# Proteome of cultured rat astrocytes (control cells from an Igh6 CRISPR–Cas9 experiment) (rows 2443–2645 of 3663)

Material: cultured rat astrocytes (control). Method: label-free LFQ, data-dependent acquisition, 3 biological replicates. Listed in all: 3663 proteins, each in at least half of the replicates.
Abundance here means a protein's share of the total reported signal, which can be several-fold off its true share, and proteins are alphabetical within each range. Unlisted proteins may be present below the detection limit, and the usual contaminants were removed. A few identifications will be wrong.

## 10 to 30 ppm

| Gene name | Protein |
| --- | --- |
| A0A0G2K7N7 |  |
| Acox3 | Peroxisomal acyl-coenzyme A oxidase 3 |
| Adam10 | Disintegrin and metalloproteinase domain-containing protein 10 |
| Akap8 | A-kinase anchor protein 8 |
| Apip | Methylthioribulose-1-phosphate dehydratase |
| Arhgap17 | Rho GTPase-activating protein 17 |
| Arih1 | E3 ubiquitin-protein ligase ARIH1 |
| Armcx3 | Armadillo repeat-containing X-linked protein 3 |
| Ash2l | ASH2 like histone lysine methyltransferase complex subunit |
| Atp6v1e1 | V-type proton ATPase subunit E 1 |
| Atp6v1g1 | V-type proton ATPase subunit G |
| Atrx | Transcriptional regulator ATRX |
| Aurkb | Aurora kinase B |
| Bckdha | 2-oxoisovalerate dehydrogenase subunit alpha, mitochondrial |
| Brk1 | Protein BRICK1 |
| C10h5orf15 | Similar to human chromosome 5 open reading frame 15 |
| C19h1orf198 | Similar to human chromosome 1 open reading frame 198 |
| Camk2g | Calcium/calmodulin-dependent protein kinase type II subunit gamma |
| Cbl | E3 ubiquitin-protein ligase CBL |
| Cbx1 | Chromobox 1 |
| Cc2d1b | Coiled-coil and C2 domain-containing protein 1B |
| Ccdc80 | Coiled-coil domain-containing protein 80 |
| Ccnb1 | G2/mitotic-specific cyclin-B1 |
| Cd14 | Monocyte differentiation antigen CD14 |
| Cdc37l1 | Hsp90 co-chaperone Cdc37-like 1 |
| Cdipt | CDP-diacylglycerol--inositol 3-phosphatidyltransferase |
| Cep55 | Centrosomal protein of 55 kDa |
| Cers5 | Ceramide synthase 5 |
| Chst14 | Carbohydrate sulfotransferase |
| Chtf18 | Chromosome transmission fidelity factor 18 |
| Ckap2 | Cytoskeleton associated protein 2 |
| Clint1 | Enthoprotin |
| Clip2 | CAP-Gly domain-containing linker protein 2 |
| Clptm1 |  |
| Clptm1l | Lipid scramblase CLPTM1L |
| Cltb | Clathrin light chain B |
| Col11a1 | Collagen alpha-1(XI) chain |
| Commd2 | COMM domain containing 2 |
| Cpsf3 | Cleavage and polyadenylation specificity factor subunit 3 |
| Crebbp | Histone lysine acetyltransferase CREBBP |
| Csk | Tyrosine-protein kinase CSK |
| Csrp2 | Cysteine and glycine-rich protein 2 |
| Ctsl | Procathepsin L |
| Cux1 | Homeobox protein cut-like 1 |
| Dbt | Dihydrolipoamide acetyltransferase component of pyruvate dehydrogenase complex |
| Dctn5 | Dynactin subunit 5 |
| Dcun1d1 | DCN1-like protein |
| Ddx50 | RNA helicase |
| Dennd4c | DENN domain containing 4C |
| Dhx30 | ATP-dependent RNA helicase DHX30 |
| Ercc6l | DNA excision repair protein ERCC-6-like |
| Exoc2 | Exocyst complex component 2 |
| Exosc1 | Exosome complex component CSL4 |
| Exosc10 | Exosome complex component 10 |
| Exosc7 | Ribosomal RNA-processing protein 42 |
| Faf1 | FAS-associated factor 1 |
| Fdxr | NADPH:adrenodoxin oxidoreductase, mitochondrial |
| Filip1l | Filamin A interacting protein 1-like |
| Fkbp8 | Peptidyl-prolyl cis-trans isomerase FKBP8 |
| Fmr1 | Fragile X messenger ribonucleoprotein 1 |
| Gas6 | Growth arrest-specific protein 6 |
| Gatd1 | Glutamine amidotransferase-like class 1 domain-containing protein 1 |
| Get4 | Sad1 and UNC84 domain containing 1 |
| Gga2 | Golgi associated, gamma adaptin ear containing, ARF binding protein 2 |
| Glt8d1 | Glycosyltransferase 8 domain-containing protein 1 |
| Gnl3 | Guanine nucleotide-binding protein-like 3 |
| Golim4 | Golgi integral membrane protein 4 |
| Golm2 | Protein GOLM2 |
| Golph3/Golph3l | Golgi phosphoprotein 3 |
| Gpsm1 | G-protein-signaling modulator 1 |
| Grk2 | Beta-adrenergic receptor kinase 1 |
| Grsf1 | G-rich sequence factor 1 |
| Gsk3a | Glycogen synthase kinase-3 alpha |
| Gsr | Glutathione reductase |
| Hccs | Holocytochrome c-type synthase |
| Hmbs | Porphobilinogen deaminase |
| Hpf1 | Histone PARylation factor 1 |
| Hspa1l | Heat shock 70 kDa protein 1-like |
| Igtp | Interferon gamma induced GTPase |
| Inppl1 | Phosphatidylinositol 3,4,5-trisphosphate 5-phosphatase 2 |
| Ints1 | Integrator complex subunit 1 |
| Iqgap2 | IQ motif containing GTPase activating protein 2 |
| Isyna1 | Inositol-3-phosphate synthase 1 |
| Ivns1abp | Influenza virus NS1A binding protein |
| Iws1 | Protein IWS1 homolog |
| Jmjd6 | Bifunctional arginine demethylase and lysyl-hydroxylase JMJD6 |
| Lamtor3 | Ragulator complex protein LAMTOR3 |
| Lipa | Lysosomal acid lipase/cholesteryl ester hydrolase |
| Lpcat3 | Lysophospholipid acyltransferase 5 |
| Lrch3 | Leucine rich repeats and calponin homology domain containing 3 |
| Ltbp3 | Latent-transforming growth factor beta-binding protein 3 |
| Lypla2 | Acyl-protein thioesterase 2 |
| Mad1l1 | Mitotic arrest deficient 1 like 1 |
| Mak16 |  |
| Mapk14 | Mitogen-activated protein kinase 14 |
| Marchf5 | E3 ubiquitin-protein ligase MARCHF5 |
| Mdp1 | Magnesium-dependent phosphatase 1 |
| MKL1met | Megakaryoblastic leukemia 1 met |
| Mpc2 | Mitochondrial pyruvate carrier 2 |
| Mrps23 | Small ribosomal subunit protein mS23 |
| Mrps27 | Small ribosomal subunit protein mS27 |
| Mrps34 | SplA/ryanodine receptor domain and SOCS box containing 3 |
| Mrps9 | Small ribosomal subunit protein uS9m |
| Nab2 | Ngfi-A binding protein 2 |
| Naglu | Alpha-N-acetylglucosaminidase |
| Nbas | NBAS subunit of NRZ tethering complex |
| Ndufb7 | NADH dehydrogenase [ubiquinone] 1 beta subcomplex subunit 7 |
| Ndufs7 |  |
| Necap1 | Adaptin ear-binding coat-associated protein 1 |
| Nelfa | Wolf-Hirschhorn syndrome candidate 2 (Human) |
| Nelfb | Negative elongation factor complex member B |
| Nme3 | Nucleoside diphosphate kinase |
| Noc4l | Nucleolar complex protein 4 homolog |
| Nudcd1 | NudC domain-containing protein 1 |
| Nup88 | Nuclear pore complex protein Nup88 |
| Nxn | Nucleoredoxin |
| Ociad1 | OCIA domain-containing protein 1 |
| Osgep | tRNA N6-adenosine threonylcarbamoyltransferase |
| Pacsin3 | Protein kinase C and casein kinase substrate in neurons 3 |
| Pals2 | Protein associated with LIN7 2, MAGUK p55 family member |
| Pbk | PDZ binding kinase |
| Pccb |  |
| Pdcd10 | Programmed cell death protein 10 |
| Pde12 | 2',5'-phosphodiesterase 12 |
| Pdk3 |  |
| Phf6 | PHD finger protein 6 |
| Pip4k2b/Pip4k2a | Phosphatidylinositol 5-phosphate 4-kinase type-2 beta |
| Pir | Pirin |
| Pogz | Pogo transposable element with ZNF domain |
| Polr2c | DNA-directed RNA polymerase II subunit RPB3 |
| Polr2i | DNA-directed RNA polymerase subunit |
| Ppm1b | Protein phosphatase 1B |
| Ppm1f | Protein phosphatase 1F |
| Ppp1r18 | RGD1309543 protein |
| Preb | Guanine nucleotide-exchange factor SEC12 |
| Psme4 | Proteasome activator complex subunit 4 |
| Ptgr2 | Prostaglandin reductase 2 |
| Pum3 | Pumilio homolog 3 |
| Q6AY72 | UPF0449 protein C19orf25 homolog |
| Rabep2 | Rab GTPase-binding effector protein 2 |
| Rabgap1 | RAB GTPase activating protein 1 |
| Rbm10 | RNA-binding protein 10 |
| Rbm12 | RNA-binding protein 12 |
| Rbm15 | RNA-binding protein 15 |
| Rbm27 | RNA binding motif protein 27 |
| Rcor1 | REST corepressor 1 |
| Rdh11 | NADP-retinol dehydrogenase |
| Rhob | Rho-related GTP-binding protein RhoB |
| Rnaseh2a | Ribonuclease H2 subunit A |
| Rnf114 | E3 ubiquitin-protein ligase RNF114 |
| Rnf20 | E3 ubiquitin protein ligase |
| Rnf40 | E3 ubiquitin-protein ligase BRE1B |
| Rnmt | mRNA cap guanine-N(7) methyltransferase |
| Rpe | ribulose-phosphate 3-epimerase |
| Rpl7l1 | Ribosomal protein L7-like 1 |
| Rprd2 | Regulation of nuclear pre-mRNA domain containing 2 |
| Rragc | Ras-related GTP-binding protein |
| Scaf8 | SR-related and CTD-associated factor 8 |
| Scarb1 | Scavenger receptor class B member 1 |
| Scd2 | Stearoyl-CoA desaturase 2 |
| Scrn3 | Secernin 3 |
| Scyl2 | SCY1-like protein 2 |
| Sgcb | Beta-sarcoglycan |
| Sgcd | Sarcoglycan, delta |
| Sh3glb2 | Endophilin-B2 |
| Slc27a4 | Arachidonate--CoA ligase |
| Slc35b2 |  |
| Slc7a1 | High affinity cationic amino acid transporter 1 |
| Smap2 | Smap2 protein |
| Smndc1 | Survival of motor neuron-related-splicing factor 30 |
| Snx4 | Sorting nexin 4 |
| Spats2 | Spermatogenesis associated, serine-rich 2 |
| Sqle | Squalene monooxygenase |
| Srp9 | Signal recognition particle 9 kDa protein |
| Stau1 | Double-stranded RNA-binding protein Staufen homolog 1 |
| Strip1 | Striatin-interacting protein 1 |
| Stxbp3 | Syntaxin binding protein 3 |
| Swi5 | DNA repair protein SWI5 homolog |
| Tbc1d23 | TBC1 domain family member 23 |
| Thoc1 | THO complex subunit 1 |
| Timeless | Protein timeless homolog |
| Tmem167a | Protein kish |
| Tmem245 | Transmembrane protein 245 |
| Tmem97 | Sigma intracellular receptor 2 |
| Tmx2 | Thioredoxin-related transmembrane protein 2 |
| Tnn | Tenascin-N |
| Tor1b |  |
| Trappc11 | Trafficking protein particle complex subunit 11 |
| Tsc22d4 | TSC22 domain family protein 4 |
| Ttc1 | Tetratricopeptide repeat protein 1 |
| Ube2s | Ubiquitin-conjugating enzyme E2 S |
| Ubfd1 | Ubiquitin domain-containing protein UBFD1 |
| Ubr2 | E3 ubiquitin-protein ligase |
| Utp20 | UTP20 small subunit processome component |
| Vasn | Vasorin |
| Vps36 | Vacuolar protein-sorting-associated protein 36 |
| Vps45 | Vacuolar protein sorting-associated protein 45 |
| Washc4 | WASH complex subunit 4 |
| Wdr18 | WD repeat-containing protein 18 |
| Wdr6 | tRNA (34-2'-O)-methyltransferase regulator WDR6 |
| Zfpl1 | Zinc finger protein-like 1 |
| Zranb2 | Zinc finger Ran-binding domain-containing protein 2 |
| Zwint | Outer kinetochore KNL1 complex subunit ZWINT |